Negative-mode lipids in frozen serum from older non-diabetic men

Serum from fasted older men with normal metabolic profiles was stored at –80°C for about 15 years and analysed by reversed-phase LC-MS in negative ion mode, which detects phosphatidylethanolamines, phosphatidylinositols, ceramides and galactosylceramides well.

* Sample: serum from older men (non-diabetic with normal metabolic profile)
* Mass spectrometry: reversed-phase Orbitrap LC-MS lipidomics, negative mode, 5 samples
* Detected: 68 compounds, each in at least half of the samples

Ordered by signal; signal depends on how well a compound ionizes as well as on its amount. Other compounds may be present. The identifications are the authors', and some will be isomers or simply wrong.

* PE P-18:0/20:4
* PE P-18:0/22:6
* PI 18:0_20:4
* PE P-16:0/20:4
* Cer 18:1;O2/24:0
* PE 18:0/20:4
* PE 18:0_18:2 or PE 18:1_18:1
* PE P-18:0/18:2
* PE P-18:1/20:4
* PE 16:0/22:6
* PI 18:0_18:2
* Cer 18:1;O2/24:1
* PE P-16:0/22:6
* Cer 18:1;O2/23:0
* Cer 18:1;O2/22:0
* PE P-16:0/18:2
* PE 16:0/20:4
* LPE 18:2
* PE 16:0/18:2
* PE P-18:1/22:6
* LPE 18:0
* PE 16:0/20:5
* LPE 20:4
* GalCer 18:1;O2/22:0
* PE 18:0/22:6
* GalCer 18:1;O2/24:0
* PE P-18:0/18:1
* Cer 18:1;O2/16:0
* LPE 18:1
* PE 18:1/18:2
* PI 16:0_20:4
* PI 18:1_20:4
* PE 18:0/18:1
* PI 16:0_18:2 or PI 16:1_18:1
* PE 18:2/20:4
* PE 16:0_18:3 or PE 16:1_18:2
* LPE 16:0
* GalCer 18:1;O2/24:1
* PE 18:0/20:3
* PI 16:0_18:1
* PE 16:0/18:1
* PE P-20:0/20:4
* PI 16:0_20:3 or PI 18:1_18:2
* Cer 18:2;O2/22:0
* GalCer 18:1;O2/16:0
* PI 18:0_18:1
* PI 18:0_22:6
* PE P-16:0/20:5
* PE P-20:0/18:2
* PI 18:1_18:2
* Cer 18:1;O2/18:0 or Cer 16:1;O2/20:0
* Cer 18:1;O2/20:0
* PE P-20:0/22:6
* Cer 16:1;O2/23:0
* Cer 18:1;O2/26:0
* PI 18:0_20:3
* LPE 20:3
* PI 16:0_22:6
* PI 17:0_20:4
* Cer 18:2;O2/16:0
* PE 16:0/22:4
* Cer 18:1;O2/26:1
* PE P-18:0/22:4
* PE 16:0/16:1
* PI 17:0_18:2
* PI 16:0_16:1
* PI 16:0_16:0
* LPE 22:4

Ether-linked PE with 20:4 and 22:6 chains, PI 18:0_20:4 and very-long-chain ceramides rank highest, consistent with the phospholipid and sphingolipid content of human lipoproteins.